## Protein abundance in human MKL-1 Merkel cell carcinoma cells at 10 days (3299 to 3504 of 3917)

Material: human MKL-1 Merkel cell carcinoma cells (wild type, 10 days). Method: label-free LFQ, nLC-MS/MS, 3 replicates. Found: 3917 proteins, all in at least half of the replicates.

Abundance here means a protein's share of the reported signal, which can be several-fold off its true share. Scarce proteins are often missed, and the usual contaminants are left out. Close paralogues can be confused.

| Rank | Gene name | Abundance (ppm) | Seen in |
| --- | --- | --- | --- |
| 3299 | SRR | 11 | 3/3 |
| 3300 | MVK | 11 | 3/3 |
| 3301 | GMPR2 | 11 | 3/3 |
| 3302 | ARFGAP3 | 11 | 2/3 |
| 3303 | MAPK13 | 11 | 2/3 |
| 3304 | RAD54L2 | 11 | 2/3 |
| 3305 | CWC22 | 11 | 3/3 |
| 3306 | TBRG4 | 11 | 3/3 |
| 3307 | SMPD1 | 11 | 3/3 |
| 3308 | SPCS1 | 11 | 3/3 |
| 3309 | SLC25A33 | 11 | 3/3 |
| 3310 | MT-ND4 | 11 | 3/3 |
| 3311 | SLC25A15 | 11 | 3/3 |
| 3312 | MRPS18B | 11 | 3/3 |
| 3313 | HIRA | 11 | 3/3 |
| 3314 | VIPAS39 | 11 | 3/3 |
| 3315 | GLUL | 11 | 2/3 |
| 3316 | MRPL28 | 11 | 3/3 |
| 3317 | SHOC2 | 11 | 2/3 |
| 3318 | NFXL1 | 11 | 3/3 |
| 3319 | NUDCD2 | 11 | 3/3 |
| 3320 | AKAP8 | 11 | 3/3 |
| 3321 | ZMYM4 | 11 | 3/3 |
| 3322 | MPG | 11 | 3/3 |
| 3323 | CASP2 | 11 | 3/3 |
| 3324 | NEDD1 | 11 | 3/3 |
| 3325 | MRPS26 | 11 | 2/3 |
| 3326 | NPEPL1 | 11 | 3/3 |
| 3327 | STX6 | 11 | 3/3 |
| 3328 | SLC27A4 | 11 | 3/3 |
| 3329 | PDK1 | 11 | 3/3 |
| 3330 | COA6 | 11 | 3/3 |
| 3331 | RAP1A | 11 | 2/3 |
| 3332 | DDAH2 | 11 | 2/3 |
| 3333 | GMIP | 11 | 2/3 |
| 3334 | AAR2 | 11 | 3/3 |
| 3335 | NVL | 11 | 3/3 |
| 3336 | NR2F6 | 11 | 3/3 |
| 3337 | HELZ | 11 | 2/3 |
| 3338 | NAT14 | 11 | 3/3 |
| 3339 | EIF4ENIF1 | 11 | 3/3 |
| 3340 | HECA | 11 | 3/3 |
| 3341 | MRPL11 | 11 | 3/3 |
| 3342 | POP7 | 11 | 3/3 |
| 3343 | SLC38A1 | 11 | 3/3 |
| 3344 | SLC12A2 | 11 | 3/3 |
| 3345 | DDX56 | 11 | 3/3 |
| 3346 | DLG3 | 11 | 3/3 |
| 3347 | PGS1 | 11 | 3/3 |
| 3348 | INSR | 11 | 3/3 |
| 3349 | KPNA1 | 11 | 3/3 |
| 3350 | MRPS28 | 11 | 2/3 |
| 3351 | BAIAP2L1 | 11 | 2/3 |
| 3352 | NDRG1 | 11 | 3/3 |
| 3353 | LARP1B | 11 | 3/3 |
| 3354 | CYBC1 | 11 | 2/3 |
| 3355 | NCDN | 11 | 2/3 |
| 3356 | ADAM10 | 11 | 2/3 |
| 3357 | SNTB2 | 11 | 3/3 |
| 3358 | MB | 10 | 3/3 |
| 3359 | BLTP3A | 10 | 3/3 |
| 3360 | ARL6IP4 | 10 | 2/3 |
| 3361 | SLC30A5 | 10 | 3/3 |
| 3362 | TCAF1 | 10 | 3/3 |
| 3363 | POP4 | 10 | 3/3 |
| 3364 | CLIP2 | 10 | 3/3 |
| 3365 | ZKSCAN1 | 10 | 3/3 |
| 3366 | PIK3C2A | 10 | 3/3 |
| 3367 | TMEM168 | 10 | 3/3 |
| 3368 | NUDT4B/NUDT4/NUDT11/… | 10 | 3/3 |
| 3369 | NOL11 | 10 | 3/3 |
| 3370 | YME1L1 | 10 | 3/3 |
| 3371 | POLR2L | 10 | 2/3 |
| 3372 | TOP3A | 10 | 3/3 |
| 3373 | CDKAL1 | 10 | 3/3 |
| 3374 | UBE2T | 10 | 3/3 |
| 3375 | PREPL | 10 | 2/3 |
| 3376 | RPP38 | 10 | 3/3 |
| 3377 | TSSC4 | 10 | 3/3 |
| 3378 | RSBN1 | 10 | 3/3 |
| 3379 | RRP8 | 10 | 3/3 |
| 3380 | INTS13 | 10 | 3/3 |
| 3381 | DDA1 | 10 | 3/3 |
| 3382 | FKBP7 | 10 | 3/3 |
| 3383 | DMAP1 | 10 | 3/3 |
| 3384 | LZTFL1 | 10 | 3/3 |
| 3385 | SETDB1 | 10 | 3/3 |
| 3386 | MARS2 | 10 | 3/3 |
| 3387 | RABGAP1 | 10 | 3/3 |
| 3388 | RAMAC | 10 | 3/3 |
| 3389 | TFB2M | 10 | 3/3 |
| 3390 | VPS37B | 10 | 3/3 |
| 3391 | LHX3/LHX4 | 9.9 | 2/3 |
| 3392 | PEX14 | 9.9 | 3/3 |
| 3393 | ZNF830 | 9.9 | 3/3 |
| 3394 | TECPR1 | 9.9 | 3/3 |
| 3395 | PUM2 | 9.9 | 3/3 |
| 3396 | PTGR2 | 9.9 | 3/3 |
| 3397 | HEATR6 | 9.9 | 3/3 |
| 3398 | STAMBP | 9.9 | 2/3 |
| 3399 | TRAM1 | 9.9 | 3/3 |
| 3400 | NCOA7 | 9.8 | 3/3 |
| 3401 | NECTIN1 | 9.8 | 2/3 |
| 3402 | PALS1 | 9.8 | 2/3 |
| 3403 | FMNL2 | 9.8 | 3/3 |
| 3404 | ALG11 | 9.8 | 2/3 |
| 3405 | PEG3 | 9.8 | 3/3 |
| 3406 | RIPK1 | 9.8 | 3/3 |
| 3407 | ZC3H13 | 9.7 | 3/3 |
| 3408 | IBA57 | 9.7 | 3/3 |
| 3409 | TRAPPC2B/TRAPPC2 | 9.7 | 3/3 |
| 3410 | GEMIN2 | 9.7 | 3/3 |
| 3411 | CLN6 | 9.7 | 2/3 |
| 3412 | MZT2A/MZT2B | 9.7 | 3/3 |
| 3413 | KATNB1 | 9.7 | 3/3 |
| 3414 | SEPSECS | 9.7 | 3/3 |
| 3415 | NIT1 | 9.7 | 2/3 |
| 3416 | AGPAT5 | 9.6 | 3/3 |
| 3417 | CNOT11 | 9.6 | 2/3 |
| 3418 | OCRL | 9.6 | 3/3 |
| 3419 | PPFIBP2 | 9.6 | 3/3 |
| 3420 | MYT1 | 9.6 | 3/3 |
| 3421 | PTP4A2 | 9.6 | 2/3 |
| 3422 | HAUS1 | 9.6 | 3/3 |
| 3423 | AARS2 | 9.6 | 3/3 |
| 3424 | CLPTM1 | 9.6 | 3/3 |
| 3425 | MAK16 | 9.6 | 2/3 |
| 3426 | MRPS2 | 9.6 | 3/3 |
| 3427 | ORC2 | 9.6 | 3/3 |
| 3428 | SPEN | 9.6 | 3/3 |
| 3429 | RIOK2 | 9.6 | 3/3 |
| 3430 | TMEM192 | 9.6 | 2/3 |
| 3431 | PPCDC | 9.6 | 3/3 |
| 3432 | TRAPPC4 | 9.6 | 3/3 |
| 3433 | UTP4 | 9.6 | 3/3 |
| 3434 | TRMT2A | 9.5 | 3/3 |
| 3435 | POLR1E | 9.5 | 3/3 |
| 3436 | TBC1D10B | 9.5 | 3/3 |
| 3437 | UNK | 9.5 | 3/3 |
| 3438 | TTC1 | 9.5 | 2/3 |
| 3439 | SPG7 | 9.5 | 3/3 |
| 3440 | GPX4 | 9.5 | 3/3 |
| 3441 | AFG2B | 9.5 | 3/3 |
| 3442 | TSEN15 | 9.4 | 2/3 |
| 3443 | ABCD3 | 9.4 | 2/3 |
| 3444 | POFUT2 | 9.4 | 3/3 |
| 3445 | TOP2A | 9.4 | 3/3 |
| 3446 | RTN4RL2 | 9.4 | 3/3 |
| 3447 | PI4KB | 9.3 | 3/3 |
| 3448 | SLC39A7 | 9.3 | 3/3 |
| 3449 | TAF5 | 9.3 | 3/3 |
| 3450 | FKBP9 | 9.3 | 2/3 |
| 3451 | ABHD17B | 9.2 | 3/3 |
| 3452 | WDFY1 | 9.2 | 2/3 |
| 3453 | GRK2 | 9.2 | 3/3 |
| 3454 | STX8 | 9.2 | 3/3 |
| 3455 | WRAP53 | 9.2 | 3/3 |
| 3456 | FADS2 | 9.1 | 3/3 |
| 3457 | NDUFB11 | 9.1 | 3/3 |
| 3458 | HEATR5B | 9.1 | 3/3 |
| 3459 | CYTH1/CYTH2/CYTH3 | 9.1 | 3/3 |
| 3460 | MYO18A | 9.1 | 3/3 |
| 3461 | TMEM214 | 9.1 | 2/3 |
| 3462 | RBM45 | 9.1 | 3/3 |
| 3463 | VPS37C | 9 | 2/3 |
| 3464 | SIRT1 | 9 | 3/3 |
| 3465 | MYO9B | 9 | 3/3 |
| 3466 | MRPL16 | 9 | 3/3 |
| 3467 | GXYLT1 | 9 | 2/3 |
| 3468 | ABCA5 | 9 | 3/3 |
| 3469 | HIKESHI | 9 | 2/3 |
| 3470 | IGFBP5 | 9 | 3/3 |
| 3471 | CADM2 | 8.9 | 3/3 |
| 3472 | HYCC1 | 8.9 | 3/3 |
| 3473 | LETMD1 | 8.9 | 3/3 |
| 3474 | RNF167 | 8.9 | 3/3 |
| 3475 | RASA4/RASA4B | 8.9 | 3/3 |
| 3476 | NCBP2 | 8.9 | 2/3 |
| 3477 | FBXO22 | 8.9 | 3/3 |
| 3478 | ETHE1 | 8.9 | 3/3 |
| 3479 | WDR91 | 8.9 | 3/3 |
| 3480 | ATRX | 8.8 | 3/3 |
| 3481 | DHX57 | 8.8 | 3/3 |
| 3482 | MAP7D2 | 8.8 | 3/3 |
| 3483 | CTSA | 8.8 | 3/3 |
| 3484 | LENG8 | 8.8 | 3/3 |
| 3485 | INPP1 | 8.8 | 3/3 |
| 3486 | PYM1 | 8.8 | 3/3 |
| 3487 | NIBAN2 | 8.8 | 2/3 |
| 3488 | CBX8 | 8.8 | 2/3 |
| 3489 | POLR3D | 8.8 | 3/3 |
| 3490 | STAT5B/STAT5A | 8.7 | 3/3 |
| 3491 | CPT1A | 8.7 | 3/3 |
| 3492 | NF2 | 8.7 | 3/3 |
| 3493 | GIPC1 | 8.7 | 3/3 |
| 3494 | PFKFB2 | 8.7 | 3/3 |
| 3495 | MED10 | 8.7 | 3/3 |
| 3496 | DOHH | 8.6 | 3/3 |
| 3497 | CSNK1D | 8.6 | 3/3 |
| 3498 | HSD11B2 | 8.6 | 3/3 |
| 3499 | STUB1 | 8.6 | 2/3 |
| 3500 | MRPL21 | 8.6 | 3/3 |
| 3501 | PDIA5 | 8.6 | 3/3 |
| 3502 | NCKIPSD | 8.6 | 3/3 |
| 3503 | POMT1 | 8.5 | 3/3 |
| 3504 | CCDC12 | 8.5 | 3/3 |